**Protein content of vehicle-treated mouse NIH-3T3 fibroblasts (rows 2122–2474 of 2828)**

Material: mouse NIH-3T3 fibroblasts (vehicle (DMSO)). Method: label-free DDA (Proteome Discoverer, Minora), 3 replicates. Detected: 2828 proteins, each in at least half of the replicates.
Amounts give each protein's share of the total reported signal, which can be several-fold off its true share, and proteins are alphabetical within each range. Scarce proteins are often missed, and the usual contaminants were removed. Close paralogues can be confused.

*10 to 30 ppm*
Gene name	Name
2310011J03Rik	UPF0449 protein C19orf25 homolog
Acsl1	Long-chain-fatty-acid--CoA ligase 1
Acss2	Acetyl-coenzyme A synthetase, cytoplasmic
Adam10	Disintegrin and metalloproteinase domain-containing protein 10
Adam9	Disintegrin and metalloproteinase domain-containing protein 9
Akr7a2	Aflatoxin B1 aldehyde reductase member 2
Aldh6a1	Methylmalonate-semialdehyde/malonate-semialdehyde dehydrogenase [acylating], mitochondrial
Aldh7a1	Alpha-aminoadipic semialdehyde dehydrogenase
Alg2	Alpha-1,3/1,6-mannosyltransferase ALG2
Angptl2	Angiopoietin-related protein 2
Ano6	Anoctamin-6
Anxa8	Annexin A8
Ap2b1	AP-2 complex subunit beta
Ap3m1	AP-3 complex subunit mu-1
Apbb1ip	Amyloid beta A4 precursor protein-binding family B member 1-interacting protein
Apmap	Adipocyte plasma membrane-associated protein
Arfgap1	ADP-ribosylation factor GTPase-activating protein 1
Arhgap31	Rho GTPase-activating protein 31
Arhgap5	Rho GTPase-activating protein 5
Armc1	Armadillo repeat-containing protein 1
Ascc1	Activating signal cointegrator 1 complex subunit 1
Ascc2	Activating signal cointegrator 1 complex subunit 2
Atp5pb	ATP synthase peripheral stalk subunit b, mitochondrial
Atp6v0a1	V-type proton ATPase 116 kDa subunit a 1
Atp6v1c1	V-type proton ATPase subunit C 1
Aup1	Lipid droplet-regulating VLDL assembly factor AUP1
Bcat2	Branched-chain-amino-acid aminotransferase, mitochondrial
Bid	BH3-interacting domain death agonist
Bod1l	Biorientation of chromosomes in cell division protein 1-like 1
Brix1	Ribosome biogenesis protein BRX1 homolog
Ca13	Carbonic anhydrase 13
Carnmt1	Carnosine N-methyltransferase
Cdc73	Parafibromin
Cdkn1b	Cyclin-dependent kinase inhibitor 1B
Cfap36	Cilia- and flagella-associated protein 36
Chlsn	Cholesin
Cndp2	Cytosolic non-specific dipeptidase
Cpeb4	Cytoplasmic polyadenylation element-binding protein 4
Cpsf3	Cleavage and polyadenylation specificity factor subunit 3
Cpt1a	Carnitine O-palmitoyltransferase 1, liver isoform
Csnk1a1	Casein kinase I isoform alpha
Cstf1	Cleavage stimulation factor subunit 1
Cul1	Cullin-1
Dag1	Dystroglycan 1
Dclk1	Serine/threonine-protein kinase DCLK1
Ddi2	Protein DDI1 homolog 2
Ddr2	Discoidin domain-containing receptor 2
Ddx47	Probable ATP-dependent RNA helicase DDX47
Degs1	Sphingolipid delta(4)-desaturase DES1
Diablo	Diablo IAP-binding mitochondrial protein
Dlg1	Disks large homolog 1
Dnajc3	DnaJ homolog subfamily C member 3
Dnajc7	DnaJ homolog subfamily C member 7
Dtna	Dystrobrevin alpha
Dtnb	Dystrobrevin beta
Dtymk	Thymidylate kinase
Ecsit	Evolutionarily conserved signaling intermediate in Toll pathway, mitochondrial
Eif2b2	Translation initiation factor eIF2B subunit beta
Eif4a2	Eukaryotic initiation factor 4A-II
Eif4e2	Eukaryotic translation initiation factor 4E type 2
Emc1	ER membrane protein complex subunit 1
Epdr1	Mammalian ependymin-related protein 1
Eps15	Epidermal growth factor receptor substrate 15
Erbin	Erbin
Erlin1	Erlin-1
Fam234a	Protein FAM234A
Fech	Ferrochelatase, mitochondrial
Fgfr1	Fibroblast growth factor receptor 1
Fmr1	Fragile X messenger ribonucleoprotein 1
Frg1	Protein FRG1
Gnai1	Guanine nucleotide-binding protein G(i) subunit alpha-1
Gng12	Guanine nucleotide-binding protein G(I)/G(S)/G(O) subunit gamma-12
Golim4	Golgi integral membrane protein 4
Gprc5a	Retinoic acid-induced protein 3
Hat1	Histone acetyltransferase type B catalytic subunit
Haus5	HAUS augmin-like complex subunit 5
Hdac1	Histone deacetylase 1
Heatr3	HEAT repeat-containing protein 3
Hells	Lymphocyte-specific helicase
Hsd17b4	Peroxisomal multifunctional enzyme type 2
Hspbap1	HSPB1-associated protein 1
Hspbp1	Hsp70-binding protein 1
Htra2	Serine protease HTRA2, mitochondrial
Imp3	U3 small nucleolar ribonucleoprotein protein IMP3
Imp4	U3 small nucleolar ribonucleoprotein protein IMP4
Impact	Protein IMPACT
Irf2bpl	Probable E3 ubiquitin-protein ligase IRF2BPL
Itgb3	Integrin beta-3
Kank2	KN motif and ankyrin repeat domain-containing protein 2
Kif1b	Kinesin-like protein KIF1B
Klf4	Krueppel-like factor 4
Kpna1	Importin subunit alpha-5
Kpna6	Importin subunit alpha-7
Kras	GTPase KRas
Lactb2	Endoribonuclease LACTB2
Luc7l3	Luc7-like protein 3
Luzp1	Leucine zipper protein 1
Lzts2	Leucine zipper putative tumor suppressor 2
Me2	NAD-dependent malic enzyme, mitochondrial
Mindy1	Ubiquitin carboxyl-terminal hydrolase MINDY-1
Minpp1	Multiple inositol polyphosphate phosphatase 1
Mpi	Mannose-6-phosphate isomerase
Mprip	Myosin phosphatase Rho-interacting protein
Mrfap1	MORF4 family-associated protein 1
Mrpl15	Large ribosomal subunit protein uL15m
Mrpl17	Large ribosomal subunit protein bL17m
Mrpl21	Large ribosomal subunit protein bL21m
Mrpl51	Large ribosomal subunit protein mL51
Mrps18b	Small ribosomal subunit protein mS40
Mrps2	Small ribosomal subunit protein uS2m
Mtfr1l	Mitochondrial fission regulator 1-like
Mtpap	Poly(A) RNA polymerase, mitochondrial
Mxra7	Matrix-remodeling-associated protein 7
Naga	Alpha-N-acetylgalactosaminidase
Ndufb4	NADH dehydrogenase [ubiquinone] 1 beta subcomplex subunit 4
Ndufs3	NADH dehydrogenase [ubiquinone] iron-sulfur protein 3, mitochondrial
Ndufs6	NADH dehydrogenase [ubiquinone] iron-sulfur protein 6, mitochondrial
Nelfa	Negative elongation factor A
Neo1	Neogenin
Nes	Nestin
Nsa2	Ribosome biogenesis protein NSA2 homolog
Nudcd1	NudC domain-containing protein 1
Nup107	Nuclear pore complex protein Nup107
Nup133	Nuclear pore complex protein Nup133
Nup35	Nucleoporin NUP35
Nup85	Nuclear pore complex protein Nup85
Osbpl9	Oxysterol-binding protein-related protein 9
Oxr1	Oxidation resistance protein 1
Paf1	RNA polymerase II-associated factor 1 homolog
Palld	Palladin
Pals2	Protein PALS2
Pcid2	PCI domain-containing protein 2
Pdgfrb	Platelet-derived growth factor receptor beta
Pex11b	Peroxisomal membrane protein 11B
Pgm2	Phosphopentomutase
Pi4k2a	Phosphatidylinositol 4-kinase type 2-alpha
Pitpna	Phosphatidylinositol transfer protein alpha isoform
Pofut1	GDP-fucose protein O-fucosyltransferase 1
Polr1e	DNA-directed RNA polymerase I subunit RPA49
Ppil4	Peptidyl-prolyl cis-trans isomerase-like 4
Prpf40a	Pre-mRNA-processing factor 40 homolog A
Psme3ip1	PSME3-interacting protein
Pter	N-acetyltaurine hydrolase
Ptgis	Prostacyclin synthase
Ptpn12	Tyrosine-protein phosphatase non-receptor type 12
Ptpn23	Tyrosine-protein phosphatase non-receptor type 23
Pum3	Pumilio homolog 3
Pus7	Pseudouridylate synthase 7 homolog
Rab9a	Ras-related protein Rab-9A
Rasa4	Ras GTPase-activating protein 4
Rela	Transcription factor p65
Rgs10	Regulator of G-protein signaling 10
Rif1	Telomere-associated protein RIF1
RO60	RNA-binding protein Ro60
Rock1	Rho-associated protein kinase 1
Rps6ka5	Ribosomal protein S6 kinase alpha-5
Rrp1	Ribosomal RNA processing protein 1 homolog A
Samm50	Sorting and assembly machinery component 50 homolog
Sbds	Ribosome maturation protein SBDS
Scamp3	Secretory carrier-associated membrane protein 3
Sec11a	Signal peptidase complex catalytic subunit SEC11A
Sec61a1	Protein transport protein Sec61 subunit alpha isoform 1
Senp3	Sentrin-specific protease 3
Sf3b6	Splicing factor 3B subunit 6
Shc1	SHC-transforming protein 1
Sipa1l1	Signal-induced proliferation-associated 1-like protein 1
Slain2	SLAIN motif-containing protein 2
Slc1a4	Neutral amino acid transporter A
Slc25a11	Mitochondrial 2-oxoglutarate/malate carrier protein
Snf8	Vacuolar-sorting protein SNF8
Sox9	Transcription factor SOX-9
Spats2	Spermatogenesis-associated serine-rich protein 2
Srgap2	SLIT-ROBO Rho GTPase-activating protein 2
Ssr1	Translocon-associated protein subunit alpha
Strip1	Striatin-interacting protein 1
Stx4	Syntaxin-4
Stx8	Syntaxin-8
Taok3	Serine/threonine-protein kinase TAO3
Tgfbr3	Transforming growth factor beta receptor type 3
Thbs1	Thrombospondin-1
Thumpd3	tRNA (guanine(6)-N(2))-methyltransferase THUMP3
Tjap1	Tight junction-associated protein 1
Tmco1	Calcium load-activated calcium channel
Tmed9	Transmembrane emp24 domain-containing protein 9
Tmem256	Transmembrane protein 256
Tpx2	Targeting protein for Xklp2
Tradd	Tumor necrosis factor receptor type 1-associated DEATH domain protein
Trim24	Transcription intermediary factor 1-alpha
Trim25	E3 ubiquitin/ISG15 ligase TRIM25
Trim33	E3 ubiquitin-protein ligase TRIM33
Trip6	Thyroid receptor-interacting protein 6
Trmt1	tRNA (guanine(26)-N(2))-dimethyltransferase
Trmt2a	tRNA (uracil-5-)-methyltransferase homolog A
Tubb3	Tubulin beta-3 chain
Tut7	Terminal uridylyltransferase 7
Twsg1	Twisted gastrulation protein homolog 1
Uba5	Ubiquitin-like modifier-activating enzyme 5
Ubxn7	UBX domain-containing protein 7
Usp47	Ubiquitin carboxyl-terminal hydrolase 47
Utp18	U3 small nucleolar RNA-associated protein 18 homolog
Utp3	Something about silencing protein 10
Vamp7	Vesicle-associated membrane protein 7
Vamp8	Vesicle-associated membrane protein 8
Wdr12	Ribosome biogenesis protein WDR12
Ylpm1	YLP motif-containing protein 1
Ythdf2	YTH domain-containing family protein 2
Zc3h14	Zinc finger CCCH domain-containing protein 14
Zfp36l2	mRNA decay activator protein ZFP36L2
Zfpl1	Zinc finger protein-like 1

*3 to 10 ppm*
Gene name	Protein name
Abhd5	1-acylglycerol-3-phosphate O-acyltransferase ABHD5
Acbd3	Golgi resident protein GCP60
Anapc1	Anaphase-promoting complex subunit 1
Aspscr1	Tether containing UBX domain for GLUT4
Atl2	Atlastin-2
Atp6v1f	V-type proton ATPase subunit F
Bcap29	B-cell receptor-associated protein 29
Calcoco1	Calcium-binding and coiled-coil domain-containing protein 1
Ccar2	Cell cycle and apoptosis regulator protein 2
Ccdc86	Coiled-coil domain-containing protein 86
Ccdc93	Coiled-coil domain-containing protein 93
Cenpe	Centromere-associated protein E
Chm	Rab proteins geranylgeranyltransferase component A 1
Chmp6	Charged multivesicular body protein 6
Chp1	Calcineurin B homologous protein 1
Ciao2b	Cytosolic iron-sulfur assembly component 2B
Coil	Coilin
Col16a1	Collagen alpha-1(XVI) chain
Coq9	Ubiquinone biosynthesis protein COQ9, mitochondrial
Cpox	Oxygen-dependent coproporphyrinogen-III oxidase, mitochondrial
Cycs	Cytochrome c, somatic
Czib	CXXC motif containing zinc binding protein
Dcaf8	DDB1- and CUL4-associated factor 8
Ddx51	ATP-dependent RNA helicase DDX51
Dnajc24	DnaJ homolog subfamily C member 24
Dph5	Diphthine methyl ester synthase
Eci2	Enoyl-CoA delta isomerase 2
Elp3	Elongator complex protein 3
Fads2	Acyl-CoA 6-desaturase
Fermt2	Fermitin family homolog 2
Fez2	Fasciculation and elongation protein zeta-2
Fnbp1l	Formin-binding protein 1-like
Gadd45gip1	Large ribosomal subunit protein mL64
Gas1	Growth arrest-specific protein 1
Gga1	ADP-ribosylation factor-binding protein GGA1
Glipr2	Golgi-associated plant pathogenesis-related protein 1
Gnaq	Guanine nucleotide-binding protein G(q) subunit alpha
Gnpnat1	Glucosamine 6-phosphate N-acetyltransferase
Gramd4	GRAM domain-containing protein 4
Hdac7	Histone deacetylase 7
Herc4	Probable E3 ubiquitin-protein ligase HERC4
Hibadh	3-hydroxyisobutyrate dehydrogenase, mitochondrial
Hip1r	Huntingtin-interacting protein 1-related protein
Hmbs	Porphobilinogen deaminase
Hs2st1	Heparan sulfate 2-O-sulfotransferase 1
Htatsf1	17S U2 SnRNP complex component HTATSF1
Igfbp6	Insulin-like growth factor-binding protein 6
Igsf8	Immunoglobulin superfamily member 8
Itm2c	Integral membrane protein 2C
Kif2a	Kinesin-like protein KIF2A
Kifbp	KIF-binding protein
Klhl22	Kelch-like protein 22
Kpna4	Importin subunit alpha-3
Lancl1	Glutathione S-transferase LANCL1
Ldlr	Low-density lipoprotein receptor
Lig3	DNA ligase 3
Lmf2	Lipase maturation factor 2
Ltv1	Protein LTV1 homolog
Mbd2	Methyl-CpG-binding domain protein 2
Mecr	Enoyl-[acyl-carrier-protein] reductase, mitochondrial
Med15	Mediator of RNA polymerase II transcription subunit 15
Mmp14	Matrix metalloproteinase-14
Mms19	MMS19 nucleotide excision repair protein homolog
Mrpl45	Large ribosomal subunit protein mL45
Mrpl49	Large ribosomal subunit protein mL49
Mvd	Diphosphomevalonate decarboxylase
Naa25	N-alpha-acetyltransferase 25, NatB auxiliary subunit
Nadk2	NAD kinase 2, mitochondrial
Nae1	NEDD8-activating enzyme E1 regulatory subunit
Napb	Beta-soluble NSF attachment protein
Ndufaf2	NADH dehydrogenase [ubiquinone] 1 alpha subcomplex assembly factor 2
Ndufc2	NADH dehydrogenase [ubiquinone] 1 subunit C2
Necap1	Adaptin ear-binding coat-associated protein 1
Nfkbib	NF-kappa-B inhibitor beta
Nfs1	Cysteine desulfurase
Nfya	Nuclear transcription factor Y subunit alpha
Nfyc	Nuclear transcription factor Y subunit gamma
Nle1	Notchless protein homolog 1
Nmd3	60S ribosomal export protein NMD3
Opa3	Optic atrophy 3 protein homolog
Parva	Alpha-parvin
Patl1	Protein PAT1 homolog 1
Pds5a	Sister chromatid cohesion protein PDS5 homolog A
Pelp1	Proline-, glutamic acid- and leucine-rich protein 1
Pex14	Peroxisomal membrane protein PEX14
Pigk	GPI-anchor transamidase
Plcd1	1-phosphatidylinositol 4,5-bisphosphate phosphodiesterase delta-1
Plekho2	Pleckstrin homology domain-containing family O member 2
Plscr3	Phospholipid scramblase 3
Pno1	RNA-binding protein PNO1
Pold1	DNA polymerase delta catalytic subunit
Polr2h	DNA-directed RNA polymerases I, II, and III subunit RPABC3
Prcp	Lysosomal Pro-X carboxypeptidase
Prim1	DNA primase small subunit
Ptpre	Receptor-type tyrosine-protein phosphatase epsilon
Ptrh2	Peptidyl-tRNA hydrolase 2, mitochondrial
Pum1	Pumilio homolog 1
Pycr1	Pyrroline-5-carboxylate reductase 1, mitochondrial
Rab8a	Ras-related protein Rab-8A
Rbbp5	Retinoblastoma-binding protein 5
Rbm12	RNA-binding protein 12
Rbm15	RNA-binding protein 15
Rbm5	RNA-binding protein 5
Rcor1	REST corepressor 1
Rfc1	Replication factor C subunit 1
Rnf213	E3 ubiquitin-protein ligase RNF213
Setd3	Actin-histidine N-methyltransferase
Setd7	Histone-lysine N-methyltransferase SETD7
Sipa1l3	Signal-induced proliferation-associated 1-like protein 3
Slc25a13	Electrogenic aspartate/glutamate antiporter SLC25A13, mitochondrial
Sord	Sorbitol dehydrogenase
Srp54	Signal recognition particle subunit SRP54
Steap1	STEAP1 protein
Stk3	Serine/threonine-protein kinase 3
Supt6h	Transcription elongation factor SPT6
Syap1	Synapse-associated protein 1
Taok1	Serine/threonine-protein kinase TAO1
Tbce	Tubulin-specific chaperone E
Tgfb1i1	Transforming growth factor beta-1-induced transcript 1 protein
Thoc2	THO complex subunit 2
Thoc3	THO complex subunit 3
Tmem59	Transmembrane protein 59
Tnpo3	Transportin-3
Trip12	E3 ubiquitin-protein ligase TRIP12
Trmt61a	tRNA (adenine(58)-N(1))-methyltransferase catalytic subunit TRMT61A
Trnt1	CCA tRNA nucleotidyltransferase 1, mitochondrial
Tsc2	Tuberin
Tssc4	U5 small nuclear ribonucleoprotein TSSC4
Uap1	UDP-N-acetylhexosamine pyrophosphorylase
Ube2c	Ubiquitin-conjugating enzyme E2 C
Ubr5	E3 ubiquitin-protein ligase UBR5
Ubxn4	UBX domain-containing protein 4
Uchl3	Ubiquitin carboxyl-terminal hydrolase isozyme L3
Ugt1a6	UDP-glucuronosyltransferase 1A6
Unc119b	Protein unc-119 homolog B
Uqcc2	Ubiquinol-cytochrome c reductase complex assembly factor 2
Usp19	Ubiquitin carboxyl-terminal hydrolase 19
Wdfy1	WD repeat and FYVE domain-containing protein 1
Wdr70	WD repeat-containing protein 70
Wls	Protein wntless homolog
Xab2	Pre-mRNA-splicing factor SYF1
Xrcc1	DNA repair protein XRCC1
Xrcc6	X-ray repair cross-complementing protein 6
Zdhhc5	Palmitoyltransferase ZDHHC5